## Protein composition of human cerebrospinal fluid from severe traumatic brain injury patients and non-injured controls (1 to 332 of 998)

Cerebrospinal fluid was collected from adults with severe traumatic brain injury at several points during the first ten days after injury. Controls were non-injured people undergoing elective neurosurgery. Proteins were measured with isobaric-tag mass spectrometry. This page combines injured and control samples into a single overview of what the fluid contains.

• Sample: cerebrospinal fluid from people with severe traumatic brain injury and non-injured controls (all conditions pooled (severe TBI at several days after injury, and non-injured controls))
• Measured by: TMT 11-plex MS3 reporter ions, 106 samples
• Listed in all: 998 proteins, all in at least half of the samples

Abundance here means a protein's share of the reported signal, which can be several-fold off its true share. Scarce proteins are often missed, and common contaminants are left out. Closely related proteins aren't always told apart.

| Gene | Description | Abundance (ppm) | Seen in |
| --- | --- | --- | --- |
| ALB | Albumin | 460000 | 106/106 |
| SERPINA1 | Alpha-1-antitrypsin | 55000 | 106/106 |
| TF | Serotransferrin | 52000 | 106/106 |
| IGHG1 | Immunoglobulin gamma-1 heavy chain | 40000 | 106/106 |
| APOA1 | Apolipoprotein A-I | 37000 | 106/106 |
| HBB | Hemoglobin subunit beta | 27000 | 106/106 |
| TTR | Transthyretin | 25000 | 106/106 |
| C3 | Complement C3 | 19000 | 106/106 |
| HBA1 | Hemoglobin subunit alpha | 19000 | 106/106 |
| A2M | Alpha-2-macroglobulin | 18000 | 106/106 |
| HP | Haptoglobin | 12000 | 106/106 |
| IGHG2 | Immunoglobulin heavy constant gamma 2 | 12000 | 106/106 |
| HPX | Hemopexin | 9600 | 106/106 |
| P0DOX7 | Immunoglobulin kappa light chain | 8200 | 106/106 |
| PTGDS | Prostaglandin-H2 D-isomerase | 7300 | 106/106 |
| FGA | Fibrinogen alpha chain | 7000 | 106/106 |
| SERPINA3 | Alpha-1-antichymotrypsin | 6900 | 106/106 |
| IGHA1 | Immunoglobulin heavy constant alpha 1 | 6500 | 106/106 |
| GC | Vitamin D-binding protein | 6400 | 106/106 |
| C4B | Complement C4-B | 6100 | 106/106 |
| ORM1 | Alpha-1-acid glycoprotein 1 | 5700 | 106/106 |
| IGKC | Immunoglobulin kappa constant | 5600 | 106/106 |
| APOB | Apolipoprotein B-100 | 5300 | 106/106 |
| FGB | Fibrinogen beta chain | 5300 | 106/106 |
| IGLC2 | Immunoglobulin lambda constant 2 | 5100 | 106/106 |
| CP | Ceruloplasmin | 4800 | 106/106 |
| IGLL5/IGLC1 | Immunoglobulin lambda-1 light chain | 4600 | 106/106 |
| IGHM | Immunoglobulin heavy constant mu | 4300 | 106/106 |
| FGG | Fibrinogen gamma chain | 3700 | 106/106 |
| B2M | Beta-2-microglobulin | 3300 | 106/106 |
| CLU | Clusterin | 3300 | 106/106 |
| SERPING1 | Plasma protease C1 inhibitor | 3300 | 106/106 |
| CST3 | Cystatin-C | 3200 | 106/106 |
| CFB | Complement factor B | 3200 | 106/106 |
| FN1 | Fibronectin | 2900 | 106/106 |
| SERPINF1 | Pigment epithelium-derived factor | 2900 | 106/106 |
| CFH | Complement factor H | 2700 | 106/106 |
| SERPINC1 | Antithrombin-III | 2600 | 106/106 |
| SPP1 | Osteopontin | 2400 | 106/106 |
| APOD | Apolipoprotein D | 2400 | 106/106 |
| APOA4 | Apolipoprotein A-IV | 2400 | 106/106 |
| AHSG | Alpha-2-HS-glycoprotein | 2300 | 106/106 |
| APOE | Apolipoprotein E | 2100 | 106/106 |
| KNG1 | Kininogen-1 | 1900 | 106/106 |
| APOH | Beta-2-glycoprotein 1 | 1900 | 106/106 |
| GSN | Gelsolin | 1800 | 106/106 |
| ITIH4 | Inter-alpha-trypsin inhibitor heavy chain H4 | 1600 | 106/106 |
| AGT | Angiotensinogen | 1400 | 106/106 |
| ITIH2 | Inter-alpha-trypsin inhibitor heavy chain H2 | 1400 | 106/106 |
| A1BG | Alpha-1B-glycoprotein | 1400 | 106/106 |
| IGHG4 | Immunoglobulin heavy constant gamma 4 | 1400 | 106/106 |
| ORM2 | Alpha-1-acid glycoprotein 2 | 1400 | 106/106 |
| IGFBP7 | Insulin-like growth factor-binding protein 7 | 1300 | 106/106 |
| AZGP1 | Zinc-alpha-2-glycoprotein | 1300 | 106/106 |
| PLG | Plasminogen | 1300 | 106/106 |
| LRG1 | Leucine-rich alpha-2-glycoprotein | 960 | 106/106 |
| ENPP2 | Autotaxin | 960 | 106/106 |
| ACTG1 | Actin, cytoplasmic 2 | 960 | 106/106 |
| HRG | Histidine-rich glycoprotein | 930 | 106/106 |
| VTN | Vitronectin | 930 | 106/106 |
| CA1 | Carbonic anhydrase 1 | 910 | 105/106 |
| RBP4 | Retinol-binding protein 4 | 850 | 106/106 |
| IGHG3 | Immunoglobulin heavy constant gamma 3 | 820 | 106/106 |
| SERPINF2 | Alpha-2-antiplasmin | 780 | 106/106 |
| CHI3L1 | Chitinase-3-like protein 1 | 770 | 106/106 |
| APOA2 | Apolipoprotein A-II | 760 | 106/106 |
| ITIH1 | Inter-alpha-trypsin inhibitor heavy chain H1 | 760 | 106/106 |
| C5 | Complement C5 | 740 | 106/106 |
| S100A9 | Protein S100-A9 | 740 | 106/106 |
| AFM | Afamin | 690 | 106/106 |
| C9 | Complement component C9 | 650 | 106/106 |
| SAA1 | Serum amyloid A-1 protein | 620 | 106/106 |
| CRP | C-reactive protein | 620 | 105/106 |
| FCGBP | IgGFc-binding protein | 620 | 106/106 |
| HBD | Hemoglobin subunit delta | 620 | 105/106 |
| GFAP | Glial fibrillary acidic protein | 610 | 106/106 |
| YWHAZ | 14-3-3 protein zeta/delta | 580 | 106/106 |
| SOD1 | Superoxide dismutase [Cu-Zn] | 550 | 106/106 |
| GAPDH | Glyceraldehyde-3-phosphate dehydrogenase | 550 | 106/106 |
| C4BPA | C4b-binding protein alpha chain | 540 | 106/106 |
| CNDP1 | Beta-Ala-His dipeptidase | 530 | 106/106 |
| AMBP | Protein AMBP | 520 | 106/106 |
| SPARCL1 | SPARC-like protein 1 | 520 | 106/106 |
| CTSD | Cathepsin D | 500 | 106/106 |
| C7 | Complement component C7 | 500 | 106/106 |
| ENO1 | Alpha-enolase | 500 | 106/106 |
| FBLN1 | Fibulin-1 | 490 | 106/106 |
| S100A8 | Protein S100-A8 | 490 | 106/106 |
| NCAM1 | Neural cell adhesion molecule 1 | 490 | 106/106 |
| SERPINA6 | Corticosteroid-binding globulin | 470 | 106/106 |
| P0DOX2 | Immunoglobulin alpha-2 heavy chain | 460 | 106/106 |
| C2 | Complement C2 | 450 | 106/106 |
| F2 | Prothrombin | 450 | 106/106 |
| C1S | Complement C1s subcomponent | 440 | 106/106 |
| C1R | Complement C1r subcomponent | 440 | 106/106 |
| CFI | Complement factor I | 430 | 106/106 |
| DKK3 | Dickkopf-related protein 3 | 420 | 106/106 |
| SERPIND1 | Heparin cofactor 2 | 410 | 106/106 |
| SERPINA7 | Thyroxine-binding globulin | 390 | 106/106 |
| PON1 | Serum paraoxonase/arylesterase 1 | 370 | 106/106 |
| LGALS3BP | Galectin-3-binding protein | 370 | 106/106 |
| LDHB | L-lactate dehydrogenase B chain | 340 | 106/106 |
| EFEMP1 | EGF-containing fibulin-like extracellular matrix protein 1 | 340 | 106/106 |
| PLTP | Phospholipid transfer protein | 320 | 106/106 |
| PEBP1 | Phosphatidylethanolamine-binding protein 1 | 310 | 106/106 |
| PRDX2 | Peroxiredoxin-2 | 310 | 106/106 |
| CHL1 | Neural cell adhesion molecule L1-like protein | 310 | 106/106 |
| LUM | Lumican | 310 | 106/106 |
| HMGB2 | High mobility group protein B2 | 300 | 105/106 |
| IGHV1-18 | Immunoglobulin heavy variable 1-18 | 300 | 105/106 |
| C6 | Complement component C6 | 290 | 106/106 |
| KLK6 | Kallikrein-6 | 290 | 106/106 |
| IGKV3-20 | Immunoglobulin kappa variable 3-20 | 290 | 106/106 |
| SAA4 | Serum amyloid A-4 protein | 270 | 106/106 |
| CD14 | Monocyte differentiation antigen CD14 | 270 | 106/106 |
| NPC2 | NPC intracellular cholesterol transporter 2 | 260 | 106/106 |
| C4A | Complement C4-A | 260 | 106/106 |
| CHGB | Secretogranin-1 | 260 | 106/106 |
| APOC3 | Apolipoprotein C-III | 260 | 106/106 |
| IGHV3-30-5/IGHV3-30 | Immunoglobulin heavy variable 3-30-5 | 260 | 106/106 |
| PROS1 | Vitamin K-dependent protein S | 260 | 106/106 |
| CLEC3B | Tetranectin | 250 | 106/106 |
| APP | Amyloid-beta precursor protein | 250 | 106/106 |
| NRCAM | Neuronal cell adhesion molecule | 240 | 106/106 |
| ALDOA | Fructose-bisphosphate aldolase A | 240 | 106/106 |
| PKM | Pyruvate kinase PKM | 230 | 106/106 |
| TIMP1 | Metalloproteinase inhibitor 1 | 230 | 106/106 |
| SPARC | SPARC | 230 | 106/106 |
| IGKV4-1 | Immunoglobulin kappa variable 4-1 | 220 | 104/106 |
| CNTN1 | Contactin-1 | 220 | 106/106 |
| TGFBI | Transforming growth factor-beta-induced protein ig-h3 | 220 | 106/106 |
| IGKV3-11/IGKV3D-11 | Immunoglobulin kappa variable 3-11 | 220 | 106/106 |
| TPI1 | Triosephosphate isomerase | 220 | 106/106 |
| CCT2 | T-complex protein 1 subunit beta | 220 | 105/106 |
| LTF | Lactotransferrin | 220 | 106/106 |
| C8A | Complement component C8 alpha chain | 210 | 106/106 |
| APLP1 | Amyloid beta precursor like protein 1 | 210 | 106/106 |
| F5 | Coagulation factor V | 210 | 106/106 |
| IGHV5-51 | Immunoglobulin heavy variable 5-51 | 210 | 106/106 |
| UTP25 | U3 small nucleolar RNA-associated protein 25 homolog | 210 | 106/106 |
| IGHV3-7 | Immunoglobulin heavy variable 3-7 | 210 | 106/106 |
| SOD3 | Extracellular superoxide dismutase [Cu-Zn] | 200 | 106/106 |
| KLKB1 | Plasma kallikrein | 200 | 106/106 |
| YWHAE | 14-3-3 protein epsilon | 200 | 106/106 |
| JCHAIN | Immunoglobulin J chain | 200 | 106/106 |
| TOR3A | Torsin-3A | 200 | 106/106 |
| PGLYRP2 | N-acetylmuramoyl-L-alanine amidase | 200 | 106/106 |
| PGK1 | Phosphoglycerate kinase 1 | 190 | 106/106 |
| C8B | Complement component C8 beta chain | 190 | 106/106 |
| SERPINA4 | Kallistatin | 180 | 106/106 |
| PFN1 | Profilin-1 | 180 | 106/106 |
| IGKV2-30 | Immunoglobulin kappa variable 2-30 | 180 | 105/106 |
| CLSTN1 | Calsyntenin-1 | 180 | 106/106 |
| CHGA | Chromogranin-A | 180 | 106/106 |
| PPIA | Peptidyl-prolyl cis-trans isomerase A | 180 | 106/106 |
| FAM3C | Protein FAM3C | 180 | 106/106 |
| SCG3 | Secretogranin-3 | 170 | 106/106 |
| PRDX1 | Peroxiredoxin-1 | 170 | 106/106 |
| IGHV3-30-3 | Immunoglobulin heavy variable 3-30-3 | 170 | 106/106 |
| UBA52/RPS27A/UBB/… | Ubiquitin-ribosomal protein eL40 fusion protein | 170 | 106/106 |
| B4GAT1 | Beta-1,4-glucuronyltransferase 1 | 160 | 106/106 |
| HPR | Haptoglobin-related protein | 160 | 106/106 |
| CFL1 | Cofilin-1 | 160 | 106/106 |
| CA2 | Carbonic anhydrase 2 | 160 | 105/106 |
| CPE | Carboxypeptidase E | 160 | 106/106 |
| VIM | Vimentin | 160 | 106/106 |
| IGHV3-9 | Immunoglobulin heavy variable 3-9 | 160 | 106/106 |
| TUBA1B | Tubulin alpha-1B chain | 150 | 106/106 |
| PGAM1 | Phosphoglycerate mutase 1 | 150 | 106/106 |
| CD5L | CD5 antigen-like | 150 | 106/106 |
| ALDOC | Fructose-bisphosphate aldolase C | 150 | 106/106 |
| CKB | Creatine kinase B-type | 150 | 106/106 |
| CAT | Catalase | 150 | 106/106 |
| PARK7 | Parkinson disease protein 7 | 150 | 106/106 |
| LSAMP | Limbic system-associated membrane protein | 150 | 106/106 |
| CFHR1 | Complement factor H-related protein 1 | 140 | 106/106 |
| C1QC | Complement C1q subcomponent subunit C | 140 | 105/106 |
| B4GALT5 | Beta-1,4-galactosyltransferase 5 | 140 | 66/106 |
| ITIH3 | Inter-alpha-trypsin inhibitor heavy chain H3 | 130 | 106/106 |
| APOL1 | Apolipoprotein L1 | 130 | 106/106 |
| IGHV4-34 | Immunoglobulin heavy variable 4-34 | 130 | 106/106 |
| C1QB | Complement C1q subcomponent subunit B | 130 | 106/106 |
| APCS | Serum amyloid P-component | 130 | 106/106 |
| H2BC14/H2BC15/H2BC9/… | Histone H2B type 1-M | 130 | 106/106 |
| CDH2 | Cadherin-2 | 130 | 106/106 |
| C1QA | Complement C1q subcomponent subunit A | 130 | 106/106 |
| IGFBP6 | Insulin-like growth factor-binding protein 6 | 120 | 106/106 |
| HSPA8 | Heat shock cognate 71 kDa protein | 120 | 106/106 |
| GM2A | Ganglioside GM2 activator | 120 | 106/106 |
| IGFBP2 | Insulin-like growth factor-binding protein 2 | 120 | 106/106 |
| CTSB | Cathepsin B | 120 | 106/106 |
| IGHV1-69 | Immunoglobulin heavy variable 1-69 | 120 | 106/106 |
| HSP90AA1 | Heat shock protein HSP 90-alpha | 120 | 106/106 |
| PSAP | Prosaposin | 110 | 106/106 |
| IGKV2-40/IGKV2D-40 | Immunoglobulin kappa variable 2-40 | 110 | 106/106 |
| MDH1 | Malate dehydrogenase, cytoplasmic | 110 | 106/106 |
| PPBP | Platelet basic protein | 110 | 106/106 |
| IGHV3-72 | Immunoglobulin heavy variable 3-72 | 110 | 105/106 |
| FLNA | Filamin-A | 110 | 106/106 |
| BASP1 | Brain acid soluble protein 1 | 110 | 106/106 |
| DPYSL2 | Dihydropyrimidinase-related protein 2 | 110 | 106/106 |
| F12 | Coagulation factor XII | 100 | 106/106 |
| ENO2 | Gamma-enolase | 100 | 106/106 |
| NTM | Neurotrimin | 100 | 106/106 |
| COL1A1 | Collagen alpha-1(I) chain | 98 | 106/106 |
| NELL2 | Protein kinase C-binding protein NELL2 | 96 | 106/106 |
| CPN2 | Carboxypeptidase N subunit 2 | 96 | 106/106 |
| ATRN | Attractin | 95 | 106/106 |
| IGLV3-21 | Immunoglobulin lambda variable 3-21 | 94 | 106/106 |
| ACTA1/ACTC1/ACTG2/… | Actin, alpha skeletal muscle | 93 | 105/106 |
| APOM | Apolipoprotein M | 90 | 106/106 |
| RNASE1 | Ribonuclease pancreatic | 89 | 106/106 |
| OGN | Mimecan | 88 | 106/106 |
| BTD | Biotinidase | 88 | 106/106 |
| TKT | Transketolase | 88 | 106/106 |
| IGFALS | Insulin-like growth factor-binding protein complex acid labile subunit | 87 | 106/106 |
| FCN3 | Ficolin-3 | 86 | 106/106 |
| FTL | Ferritin light chain | 85 | 106/106 |
| HABP2 | Factor VII-activating protease | 85 | 106/106 |
| COL6A1 | Collagen alpha-1(VI) chain | 84 | 106/106 |
| PTPRZ1 | Receptor-type tyrosine-protein phosphatase zeta | 82 | 106/106 |
| C8G | Complement component C8 gamma chain | 82 | 106/106 |
| GDI1 | Rab GDP dissociation inhibitor alpha | 82 | 106/106 |
| GPX3 | Glutathione peroxidase 3 | 82 | 105/106 |
| IGKV2-24 | Immunoglobulin kappa variable 2-24 | 82 | 106/106 |
| LCP1 | Plastin-2 | 81 | 106/106 |
| SPTAN1 | Spectrin alpha chain, non-erythrocytic 1 | 80 | 106/106 |
| CD163 | Scavenger receptor cysteine-rich type 1 protein M130 | 79 | 104/106 |
| VWF | von Willebrand factor | 79 | 106/106 |
| ECM1 | Extracellular matrix protein 1 | 78 | 106/106 |
| APOC1 | Apolipoprotein C-I | 77 | 106/106 |
| CD44 | CD44 antigen | 77 | 105/106 |
| DAG1 | Dystroglycan 1 | 76 | 106/106 |
| PCOLCE | Procollagen C-endopeptidase enhancer 1 | 75 | 106/106 |
| LDHA | L-lactate dehydrogenase A chain | 73 | 106/106 |
| LBP | Lipopolysaccharide-binding protein | 72 | 106/106 |
| GOT1 | Aspartate aminotransferase, cytoplasmic | 72 | 105/106 |
| NUCB1 | Nucleobindin-1 | 71 | 106/106 |
| CSF1R | Macrophage colony-stimulating factor 1 receptor | 71 | 106/106 |
| FTH1 | Ferritin heavy chain | 70 | 104/106 |
| IGLV3-10 | Immunoglobulin lambda variable 3-10 | 70 | 105/106 |
| NCAM2 | Neural cell adhesion molecule 2 | 70 | 106/106 |
| SERPINA5 | Plasma serine protease inhibitor | 70 | 106/106 |
| SELENBP1 | Methanethiol oxidase | 70 | 106/106 |
| MSN | Moesin | 70 | 105/106 |
| TXN | Thioredoxin | 69 | 105/106 |
| PVALB | Parvalbumin alpha | 69 | 106/106 |
| PRDX6 | Peroxiredoxin-6 | 68 | 105/106 |
| YWHAG | 14-3-3 protein gamma | 68 | 105/106 |
| NEFM | Neurofilament medium polypeptide | 66 | 104/106 |
| IGHV6-1 | Immunoglobulin heavy variable 6-1 | 65 | 106/106 |
| GPI | Glucose-6-phosphate isomerase | 64 | 105/106 |
| TMSB4X | Thymosin beta-4 | 63 | 105/106 |
| TALDO1 | Transaldolase | 62 | 106/106 |
| LYZ | Lysozyme C | 62 | 106/106 |
| IDE | Insulin-degrading enzyme | 62 | 104/106 |
| LGALS1 | Galectin-1 | 62 | 106/106 |
| CALM3/CALM2/CALM1 | Calmodulin-3 | 62 | 105/106 |
| PRNP | Major prion protein | 60 | 106/106 |
| CPB2 | Carboxypeptidase B2 | 60 | 106/106 |
| IGHD | Immunoglobulin delta heavy chain | 59 | 106/106 |
| IGLV3-9 | Immunoglobulin lambda variable 3-9 | 58 | 106/106 |
| HSPA5 | Endoplasmic reticulum chaperone BiP | 57 | 106/106 |
| GSTP1 | Glutathione S-transferase P | 55 | 105/106 |
| DBI | Acyl-CoA-binding protein | 54 | 105/106 |
| CDH13 | Cadherin-13 | 53 | 106/106 |
| FSTL1 | Follistatin-related protein 1 | 52 | 105/106 |
| CFHR2 | Complement factor H-related protein 2 | 52 | 105/106 |
| IGLV1-51 | Immunoglobulin lambda variable 1-51 | 51 | 104/106 |
| CALB1 | Calbindin | 51 | 105/106 |
| SIRPA/SIRPB1 | Tyrosine-protein phosphatase non-receptor type substrate 1 | 51 | 106/106 |
| THY1 | Thy-1 membrane glycoprotein | 50 | 106/106 |
| CRTAC1 | Cartilage acidic protein 1 | 50 | 106/106 |
| HBG1/HBG2 | Hemoglobin subunit gamma-1 | 49 | 104/106 |
| TUBB4B | Tubulin beta-4B chain | 49 | 106/106 |
| DDAH1 | N(G),N(G)-dimethylarginine dimethylaminohydrolase 1 | 49 | 106/106 |
| CALR | Calreticulin | 48 | 106/106 |
| MAP2 | Microtubule-associated protein 2 | 48 | 104/106 |
| TIMP2 | Metalloproteinase inhibitor 2 | 47 | 106/106 |
| IGHV3-15 | Immunoglobulin heavy variable 3-15 | 47 | 106/106 |
| VSIG4 | V-set and immunoglobulin domain-containing protein 4 | 47 | 104/106 |
| NBL1 | Neuroblastoma suppressor of tumorigenicity 1 | 47 | 106/106 |
| OMG | Oligodendrocyte-myelin glycoprotein | 47 | 105/106 |
| SERPINB1 | Leukocyte elastase inhibitor | 46 | 106/106 |
| IGKV1-6 | Immunoglobulin kappa variable 1-6 | 46 | 105/106 |
| CADM4 | Cell adhesion molecule 4 | 46 | 106/106 |
| THBS1 | Thrombospondin-1 | 45 | 106/106 |
| CD59 | CD59 glycoprotein | 45 | 106/106 |
| F13B | Coagulation factor XIII B chain | 45 | 106/106 |
| QSOX1 | Sulfhydryl oxidase 1 | 44 | 106/106 |
| CNTN2 | Contactin-2 | 43 | 106/106 |
| UCHL1 | Ubiquitin carboxyl-terminal hydrolase isozyme L1 | 42 | 106/106 |
| IGHV3-49 | Immunoglobulin heavy variable 3-49 | 42 | 105/106 |
| CSTB | Cystatin-B | 42 | 106/106 |
| IGKV3-15/IGKV3D-7 | Immunoglobulin kappa variable 3-15 | 41 | 105/106 |
| BCAN | Brevican core protein | 41 | 105/106 |
| VCAN | Versican core protein | 40 | 105/106 |
| SCRG1 | Scrapie-responsive protein 1 | 40 | 105/106 |
| YWHAB | 14-3-3 protein beta/alpha | 40 | 103/106 |
| MBP | Myelin basic protein | 40 | 104/106 |
| H4C1 | Histone H4 | 40 | 105/106 |
| HSPA1B/HSPA1A | Heat shock 70 kDa protein 1B | 39 | 106/106 |
| COL1A2 | Collagen alpha-2(I) chain | 38 | 106/106 |
| CFD | Complement factor D | 38 | 106/106 |
| BLVRB | Flavin reductase (NADPH) | 38 | 103/106 |
| IGKV1-33/IGKV1D-33 | Immunoglobulin kappa variable 1-33 | 38 | 104/106 |
| SNCA | Alpha-synuclein | 38 | 105/106 |
| H2AC14/H2AC12/H2AC18/… | Histone H2A type 1-J | 37 | 105/106 |
| IGHV4-28 | Immunoglobulin heavy variable 4-28 | 36 | 106/106 |
| CPN1 | Carboxypeptidase N catalytic chain | 36 | 105/106 |
| IGLV1-47 | Immunoglobulin lambda variable 1-47 | 36 | 105/106 |
| NME2/NME2P1 | Nucleoside diphosphate kinase B | 36 | 105/106 |
| S100A12 | Protein S100-A12 | 35 | 104/106 |
| ALCAM | CD166 antigen | 35 | 106/106 |
| DSP | Desmoplakin | 35 | 105/106 |
| FRMPD1 | FERM and PDZ domain-containing protein 1 | 35 | 105/106 |
| OPCML | Opioid-binding protein/cell adhesion molecule | 35 | 106/106 |
| HSPG2 | Basement membrane-specific heparan sulfate proteoglycan core protein | 35 | 105/106 |
| STMN1 | Stathmin | 35 | 106/106 |
| UBR2 | E3 ubiquitin-protein ligase UBR2 | 35 | 106/106 |
| IGHV5-10-1 | Immunoglobulin heavy variable 5-10-1 | 34 | 106/106 |
| LCN2 | Neutrophil gelatinase-associated lipocalin | 34 | 104/106 |
| SLC4A1 | Band 3 anion transport protein | 33 | 105/106 |
| IGLV7-46 | Immunoglobulin lambda variable 7-46 | 33 | 105/106 |
| TPM4 | Tropomyosin alpha-4 chain | 33 | 106/106 |
| PRG4 | Proteoglycan 4 | 33 | 106/106 |
| TNR | Tenascin-R | 32 | 105/106 |
| CHI3L2 | Chitinase-3-like protein 2 | 32 | 95/106 |
| CADM3 | Cell adhesion molecule 3 | 32 | 106/106 |
| MAG | Myelin-associated glycoprotein | 32 | 104/106 |
| PAM | Peptidyl-glycine alpha-amidating monooxygenase | 31 | 105/106 |
| VSTM2A | V-set and transmembrane domain-containing protein 2A | 31 | 105/106 |

Plasma-derived proteins lead the list: albumin, alpha-1-antitrypsin, transferrin, immunoglobulins, complement and apolipoproteins. Proteins typical of CSF itself also rank high, including prostaglandin-H2 D-isomerase, transthyretin and cystatin-C. Hemoglobin chains and fibrinogen are prominent, which probably reflects blood entering the CSF after injury, and because injured and control samples are mixed, the ranking does not describe normal CSF. Values are each protein's share of the total measured signal, not absolute concentrations. Most replicates are repeated samples taken over several days from the same 16 patients, so they represent far fewer individuals than samples.